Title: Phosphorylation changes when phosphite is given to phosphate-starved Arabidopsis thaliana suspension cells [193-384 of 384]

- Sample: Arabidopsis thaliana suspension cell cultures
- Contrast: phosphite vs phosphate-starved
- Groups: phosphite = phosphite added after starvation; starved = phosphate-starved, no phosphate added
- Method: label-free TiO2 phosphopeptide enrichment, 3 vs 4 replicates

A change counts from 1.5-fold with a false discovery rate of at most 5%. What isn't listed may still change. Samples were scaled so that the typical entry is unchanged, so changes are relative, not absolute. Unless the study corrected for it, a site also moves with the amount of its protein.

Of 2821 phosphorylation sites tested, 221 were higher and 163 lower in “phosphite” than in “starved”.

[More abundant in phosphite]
gene	site	accession	description	factor
At3g60380	S389	AT3G60380	cotton fiber protein	5.3×
XRN2	S456	Q9FQ02	5'-3' exoribonuclease 2	5.3×
TOC159	S671	O81283	Translocase of chloroplast 159, chloroplastic	5.3×
CAMTA3	S435	Q8GSA7	Calmodulin-binding transcription activator 3	5.2×
CINV1	S49	Q9LQF2	Alkaline/neutral invertase CINV1	5.2×
At2g34970	T522	AT2G34970	Trimeric LpxA-like enzyme	5.2×
At4g02010	S354 and/or S358	AT4G02010	Protein kinase superfamily protein	5.1×
CALS12	S1056	Q9ZT82	Callose synthase 12	5×
PWP2	S693	Q8VYZ5	Periodic tryptophan protein 2	5×
RPS6B	S237	P51430	Small ribosomal subunit protein eS6y	5×
CYP95	S471	Q8RWY7	Peptidyl-prolyl cis-trans isomerase CYP95	4.9×
RH7	S40 and/or S42	Q39189	DEAD-box ATP-dependent RNA helicase 7	4.9×
At1g11360	S14	AT1G11360	Adenine nucleotide alpha hydrolases-like superfamily protein	4.9×
At5g19420	S822 and/or S828	AT5G19420	Regulator of chromosome condensation (RCC1) family with FYVE zinc finger domain-containing protein	4.9×
CINV1	S46	Q9LQF2	Alkaline/neutral invertase CINV1	4.9×
PBL19	T43	Q9LTC0	Probable serine/threonine-protein kinase PBL19	4.8×
LARP1A	T620	Q940X9	La-related protein 1A	4.8×
At3g17420	S75 and/or S76	Q9LRP3	Probable receptor-like protein kinase At3g17420	4.8×
At3g02200	S407	AT3G02200	Proteasome component (PCI) domain protein	4.8×
RGGC	S355	Q9LVT8	RGG repeats nuclear RNA binding protein C	4.8×
TOL6	S596	O80910	TOM1-like protein 6	4.8×
AT1G17210.1	S787	AT1G17210.1	IAP-like protein 1	4.7×
BZR1	S173	Q8S307	Protein BRASSINAZOLE-RESISTANT 1	4.7×
PSD3	S37	A4GNA8	Phosphatidylserine decarboxylase proenzyme 3	4.6×
VQ33	Y214	Q9FHZ3	VQ motif-containing protein 33	4.6×
THE1	S491	Q9LK35	Receptor-like protein kinase THESEUS 1	4.6×
At4g29440	T645	AT4G29440	Regulator of Vps4 activity in the MVB pathway protein	4.5×
PQT3	S800 and/or S802	F4JP52	E3 ubiquitin ligase PARAQUAT TOLERANCE 3	4.4×
At4g12770	S409	Q0WQ57	Auxilin-related protein 2	4.4×
At4g12770	S412	Q0WQ57	Auxilin-related protein 2	4.4×
At4g12770	S416	Q0WQ57	Auxilin-related protein 2	4.4×
At4g12770	T414	Q0WQ57	Auxilin-related protein 2	4.4×
CINV1	S44	Q9LQF2	Alkaline/neutral invertase CINV1	4.4×
AT3G43590.1	T462	AT3G43590.1	zinc knuckle (CCHC-type) family protein	4.4×
SLAH2	S8 and/or S12	Q9ASQ7	S-type anion channel SLAH2	4.3×
At5g53590	S10 and/or S14	AT5G53590	SAUR-like auxin-responsive protein family	4.3×
DRP2B	S843	Q9LQ55	Dynamin-2B	4.3×
At5g18500	S50	Q8LEB6	Probable receptor-like protein kinase At5g18500	4.3×
At5g64090	T434	AT5G64090	hyccin	4.2×
At1g76810	S604 and/or T607	AT1G76810	eukaryotic translation initiation factor 2 (eIF-2) family protein	4.1×
XRN2	S461	Q9FQ02	5'-3' exoribonuclease 2	4.1×
AT5G41020.1	S286 and/or T292	AT5G41020.1	myb family transcription factor	4.1×
At5g38640	S212	AT5G38640	NagB/RpiA/CoA transferase-like superfamily protein	4.1×
SCL30	S248 and/or S250 and/or S252	Q8L3X8	Serine/arginine-rich SC35-like splicing factor SCL30	4.1×
PBL36	S452 and/or S460	F4J0D2	Serine/threonine-protein kinase PBL36	4×
CYP95	T695	Q8RWY7	Peptidyl-prolyl cis-trans isomerase CYP95	4×
INVB	S55	Q9SW48	Probable alkaline/neutral invertase B	4×
At1g45207	S154	AT1G45207	Remorin family protein	4×
XRN2	S451	Q9FQ02	5'-3' exoribonuclease 2	4×
PDS5A	T1583	B6EUB3	Sister chromatid cohesion protein PDS5 homolog A	4×
IMPA1	S189	Q96321	Importin subunit alpha-1	3.9×
At5g15510	S72	AT5G15510	TPX2 (targeting protein for Xklp2) protein family	3.9×
RTNLB6	S34	Q6DBN4	Reticulon-like protein B6	3.9×
At3g20890	T140	AT3G20890	RNA-binding (RRM/RBD/RNP motifs) family protein	3.9×
NRPA1	T1326	Q9SVY0	DNA-directed RNA polymerase I subunit 1	3.9×
BOR3	S700	Q93Z13	Probable boron transporter 3	3.8×
FIP2	S105	O23550	Protein FIP2	3.8×
BSK8	S35	Q9FHD7	Serine/threonine-protein kinase BSK8	3.7×
BZR1	S182	Q8S307	Protein BRASSINAZOLE-RESISTANT 1	3.7×
CPK28	S510	Q9FKW4	Calcium-dependent protein kinase 28	3.6×
RPS6A	S237	O48549	Small ribosomal subunit protein eS6z	3.6×
RPS6A	S241	O48549	Small ribosomal subunit protein eS6z	3.6×
CYP95	S479	Q8RWY7	Peptidyl-prolyl cis-trans isomerase CYP95	3.6×
CPK1	S129 and/or S130	Q06850	Calcium-dependent protein kinase 1	3.6×
RPS6A	T249	O48549	Small ribosomal subunit protein eS6z	3.5×
AT3G05090.3	S386	AT3G05090.3	Transducin/WD40 repeat-like superfamily protein	3.5×
ALA2	S1061	P98205	Phospholipid-transporting ATPase 2	3.5×
At1g20760	T870	AT1G20760	Calcium-binding EF hand family protein	3.5×
SCL33	S269	Q9SEU4	Serine/arginine-rich SC35-like splicing factor SCL33	3.5×
TSN1	S975	Q8VZG7	Ribonuclease TUDOR 1	3.5×
At2g29210	S531 and/or T533	AT2G29210	splicing factor PWI domain-containing protein	3.5×
AT4G02720.1	S29 and/or S31	AT4G02720.1	Ras-induced vulval development antagonist protein	3.5×
RTNLB5	S32	O82352	Reticulon-like protein B5	3.4×
RPS6A	S240	O48549	Small ribosomal subunit protein eS6z	3.4×
At5g64090	T425	AT5G64090	hyccin	3.4×
B''EPSILON	S73 and/or S84	Q84JI6	Probable serine/threonine protein phosphatase 2A regulatory subunit B''epsilon	3.4×
SWA2	S674 and/or S675	F4IDC2	Protein SLOW WALKER 2	3.4×
CPK28	S507 and/or S509	Q9FKW4	Calcium-dependent protein kinase 28	3.3×
At3g20890	S130	AT3G20890	RNA-binding (RRM/RBD/RNP motifs) family protein	3.3×
ACA8	S19	Q9LF79	Calcium-transporting ATPase 8, plasma membrane-type	3.3×
At5g53620	S520	AT5G53620	RNA polymerase II degradation factor	3.2×
AT3G05090.3	S379	AT3G05090.3	Transducin/WD40 repeat-like superfamily protein	3.2×
CYP95	S759	Q8RWY7	Peptidyl-prolyl cis-trans isomerase CYP95	3.2×
At2g47970	S92	O82264	NPL4-like protein 2	3.2×
BOR3	S689	Q93Z13	Probable boron transporter 3	3.2×
At1g02870	S108 and/or S110	AT1G02870	nucleolar-like protein	3.2×
AT4G00930.4	S188	AT4G00930.4	COP1-interacting protein 4.1	3.1×
LARP1C	S20	Q94K80	La-related protein 1C	3.1×
RTNLB5	S31	O82352	Reticulon-like protein B5	3.1×
At3g18760	S121	AT3G18760	Translation elongation factor EF1B/ribosomal protein S6 family protein	3.1×
CINV1	S39	Q9LQF2	Alkaline/neutral invertase CINV1	3.1×
TOL5	S429 and/or S432	Q9FFQ0	TOM1-like protein 5	3.1×
At1g20760	S859	AT1G20760	Calcium-binding EF hand family protein	3.1×
INVB	S50	Q9SW48	Probable alkaline/neutral invertase B	3.1×
MCM4	S43	Q0WVF5	DNA replication licensing factor MCM4	3×
ACBP4	S520	Q9MA55	Acyl-CoA-binding domain-containing protein 4	3×
RS2Z33	S256	Q8VYA5	Serine/arginine-rich splicing factor RS2Z33	3×
CINV1	S66	Q9LQF2	Alkaline/neutral invertase CINV1	3×
LARP1C	S33	Q94K80	La-related protein 1C	2.9×
INVB	S62	Q9SW48	Probable alkaline/neutral invertase B	2.9×
CINV1	T70	Q9LQF2	Alkaline/neutral invertase CINV1	2.8×
UXS5	S9	Q9SN95	UDP-glucuronic acid decarboxylase 5	2.7×
CSLD2	S15 and/or S18	Q9LFL0	Cellulose synthase-like protein D2	2.7×
CINV1	S73	Q9LQF2	Alkaline/neutral invertase CINV1	2.6×
PGDH2	S73	O04130	D-3-phosphoglycerate dehydrogenase 2, chloroplastic	2.5×
AT5G38720.1	S163	AT5G38720.1	ribosomal RNA-processing 7 protein	2.5×
At1g63210	S999	Q9CAM1	Transcription elongation factor SPT6-like	2.4×
SCL33	Y262	Q9SEU4	Serine/arginine-rich SC35-like splicing factor SCL33	2.4×
VCS	S88	Q9LTT8	Enhancer of mRNA-decapping protein 4	2.4×
MLO8	S496 and/or S498	O22757	MLO-like protein 8	2.3×
At3g01160	S134	AT3G01160	pre-rRNA-processing ESF1-like protein	2.3×
At3g60380	S315 and/or S318	AT3G60380	cotton fiber protein	2.3×
RS2Z33	S253	Q8VYA5	Serine/arginine-rich splicing factor RS2Z33	2.3×
FKBP43	S150	F4J9Q6	Peptidyl-prolyl cis-trans isomerase FKBP43	2.3×
AT1G25260.1	S230	AT1G25260.1	Ribosomal protein L10 family protein	2.3×
NUCL1	T385 and/or S388	Q9FVQ1	Nucleolin 1	2.2×
ACA8	Y33	Q9LF79	Calcium-transporting ATPase 8, plasma membrane-type	2.2×
At2g34357	S1056	AT2G34357	ARM repeat superfamily protein	2.1×
BSK8	S20	Q9FHD7	Serine/threonine-protein kinase BSK8	2.1×
IQD5	S159 and/or T161 and/or S162	F4J061	Protein IQ-DOMAIN 5	2.1×
FKBP43	S151 and/or T152	F4J9Q6	Peptidyl-prolyl cis-trans isomerase FKBP43	2×
AT5G38720.1	Y160	AT5G38720.1	ribosomal RNA-processing 7 protein	2×
At3g01160	S138	AT3G01160	pre-rRNA-processing ESF1-like protein	1.9×
HLB1	S152	Q9FHY8	Protein HLB1	1.9×
At2g34750	S609	AT2G34750	RNA polymerase I specific transcription initiation factor RRN3 protein	1.9×

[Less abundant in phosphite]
symbol	residue	accession	description	factor
RH42	S447	Q8H0U8	DEAD-box ATP-dependent RNA helicase 42	3.2×
PDS5E	T325	Q9S9P0	Sister chromatid cohesion protein PDS5 homolog E	3.2×
IQD32	S80	Q9FXI5	Protein IQ-DOMAIN 32	3.2×
At2g25730	S1259	AT2G25730	zinc finger FYVE domain protein	3.2×
PAT08	S383 and/or S385	Q9SB58	Protein S-acyltransferase 8	3.2×
TRM9	S45	Q94A09	tRNA (carboxymethyluridine(34)-5-O)-methyltransferase	3.1×
At3g58760	Y456	AT3G58760	Integrin-linked protein kinase family	3.1×
SPS1	S677	Q94BT0	Sucrose-phosphate synthase 1	3.1×
At4g13350	S158	AT4G13350	NSP (nuclear shuttle protein)-interacting GTPase	3×
SPS1	S688	Q94BT0	Sucrose-phosphate synthase 1	3×
SPS1	S684	Q94BT0	Sucrose-phosphate synthase 1	3×
VPS9A	S309	Q9LT31	Vacuolar protein sorting-associated protein 9A	3×
At3g23900	S713	AT3G23900	RNA recognition motif (RRM)-containing protein	3×
MSSP2	Y353	Q8LPQ8	Monosaccharide-sensing protein 2	3×
At3g58630	S139	AT3G58630	sequence-specific DNA binding transcription factor	3×
PUX5	S153	Q7Y175	Plant UBX domain-containing protein 5	2.9×
PUX5	S151	Q7Y175	Plant UBX domain-containing protein 5	2.9×
At4g39680	T331	AT4G39680	SAP domain-containing protein	2.9×
At3g58640	S456	AT3G58640	Mitogen activated protein kinase kinase kinase-like protein	2.9×
PDS5E	S333	Q9S9P0	Sister chromatid cohesion protein PDS5 homolog E	2.9×
At3g06170	S310	AT3G06170	Serinc-domain containing serine and sphingolipid biosynthesis protein	2.8×
PDS5E	S665	Q9S9P0	Sister chromatid cohesion protein PDS5 homolog E	2.8×
AT1G50120.1	S264	AT1G50120.1	immunoglobulin	2.8×
AT5G50350.1	S387	AT5G50350.1	hypothetical protein	2.8×
PUX3	S37	Q9SUG6	Plant UBX domain-containing protein 3	2.8×
PUX3	S35	Q9SUG6	Plant UBX domain-containing protein 3	2.8×
WDL4	S242	Q9SJ62	Protein WVD2-like 4	2.8×
MSSP2	S361	Q8LPQ8	Monosaccharide-sensing protein 2	2.8×
RSA1	S132	F4IS91	Protein SHORT ROOT IN SALT MEDIUM 1	2.7×
AT5G51150.1	S15	AT5G51150.1	Mitochondrial import inner membrane translocase subunit Tim17/Tim22/Tim23 family protein	2.7×
SEC5A	T205	Q8S3U9	Exocyst complex component SEC5A	2.7×
IQD32	S195	Q9FXI5	Protein IQ-DOMAIN 32	2.7×
PDS5C	S748 and/or S749 and/or S753	Q8GUP3	Sister chromatid cohesion protein PDS5 homolog C	2.7×
CYCT1-5	S421	Q9FKE6	Cyclin-T1-5	2.6×
At5g16590	S619 and/or S624	Q9FMD7	Probable inactive receptor kinase At5g16590	2.6×
IQD32	S193	Q9FXI5	Protein IQ-DOMAIN 32	2.6×
PUX3	S33	Q9SUG6	Plant UBX domain-containing protein 3	2.6×
AIPP3	S12	Q8RXT5	ASI1-immunoprecipitated protein 3	2.6×
CRWN3	S808	Q9CA42	Protein CROWDED NUCLEI 3	2.5×
AIPP3	S11	Q8RXT5	ASI1-immunoprecipitated protein 3	2.5×
ERD7	S150 and/or S151	O48832	Protein EARLY-RESPONSIVE TO DEHYDRATION 7, chloroplastic	2.5×
PDS5A	S1289	B6EUB3	Sister chromatid cohesion protein PDS5 homolog A	2.5×
At5g14540	S461	AT5G14540	basic salivary proline-rich-like protein (DUF1421)	2.5×
At5g64430	Y6	AT5G64430	Octicosapeptide/Phox/Bem1p family protein	2.5×
HMGB1	S132	O49595	High mobility group B protein 1	2.5×
At4g39680	S319	AT4G39680	SAP domain-containing protein	2.5×
At1g47970	S140	AT1G47970	nucleolin	2.5×
At4g39680	S320	AT4G39680	SAP domain-containing protein	2.5×
ML5	S384 and/or S390	Q8VWF5	Protein MEI2-like 5	2.5×
HMGB1	S135	O49595	High mobility group B protein 1	2.5×
DRT111	S187	P42698	DNA-damage-repair/toleration protein 111	2.4×
NRG2	S140	Q93YU8	Nitrate regulatory gene2 protein	2.4×
SDP1	S617	Q9LZA6	Triacylglycerol lipase SDP1	2.4×
LHP1	S53	Q946J8	Chromo domain-containing protein LHP1	2.4×
SEC5A	S210	Q8S3U9	Exocyst complex component SEC5A	2.3×
At3g02880	S621	Q9M8T0	Probable inactive receptor kinase At3g02880	2.3×
At4g08310	S266	AT4G08310	DNA ligase	2.3×
At3g02880	S626	Q9M8T0	Probable inactive receptor kinase At3g02880	2.3×
At5g09620	Y6	AT5G09620	Octicosapeptide/Phox/Bem1p family protein	2.3×
RS2Z33	S211 and/or S219	Q8VYA5	Serine/arginine-rich splicing factor RS2Z33	2.3×
CYCT1-5	S423	Q9FKE6	Cyclin-T1-5	2.2×
At4g39680	S324	AT4G39680	SAP domain-containing protein	2.2×
At3g55020	S189	AT3G55020	Ypt/Rab-GAP domain of gyp1p superfamily protein	2.1×
IQD32	T70	Q9FXI5	Protein IQ-DOMAIN 32	2.1×
At4g29440	S641	AT4G29440	Regulator of Vps4 activity in the MVB pathway protein	2.1×
TGH	S725 and/or S728	Q8GXN9	G patch domain-containing protein TGH	2.1×
SMU2	T309	O48713	Suppressor of mec-8 and unc-52 protein homolog 2	2×